# Macaca mulatta IQGAP2 (IQ motif containing GTPase activating protein 2)

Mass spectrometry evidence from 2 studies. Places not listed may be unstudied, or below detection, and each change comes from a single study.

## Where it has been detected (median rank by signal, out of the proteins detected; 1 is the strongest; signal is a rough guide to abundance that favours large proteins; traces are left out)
* liver: rank 460 of 4900 (1 study)
* pancreas: rank 490 of 5300 (1 study)
* adrenal gland: rank 610 of 7100 (1 study)
* thyroid gland: rank 530 of 5000 (1 study)
* kidney: rank 850 of 5900 (1 study)
* seminal plasma: rank 480 of 1600 (1 study)
* stomach: rank 960 of 6600 (1 study)
* duodenum: rank 1100 of 5900 (1 study)
* fallopian tube: rank 1200 of 6400 (1 study)
* cecum: rank 1800 of 6500 (1 study)
* ileocecum: rank 1700 of 5300 (1 study)
* thymus: rank 2200 of 6800 (1 study)
* spleen: rank 2300 of 6400 (1 study)
* femoral vein: rank 1800 of 3300 (1 study)
* lung: rank 3000 of 6200 (1 study)
* skin of back: rank 3100 of 5300 (1 study)
* aortic arch: rank 3400 of 4800 (1 study)
* pituitary gland: rank 4200 of 7200 (1 study)